Title: Brassica oleracea A0A0D3BL44 (Aminotran_1_2 domain-containing protein)

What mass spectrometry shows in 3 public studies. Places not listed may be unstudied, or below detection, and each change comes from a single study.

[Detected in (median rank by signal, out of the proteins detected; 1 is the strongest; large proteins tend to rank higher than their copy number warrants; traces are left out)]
- leaf | rank 2300 of 5200 (1 study)

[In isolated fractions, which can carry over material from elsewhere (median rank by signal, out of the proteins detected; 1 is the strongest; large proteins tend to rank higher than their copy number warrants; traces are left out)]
- oral secretion, regurgitant (Pieris brassicae with Brassica oleracea) | rank 51 of 480 (1 study)
- apoplast, extracellular vesicles | rank 140 of 890 (1 study)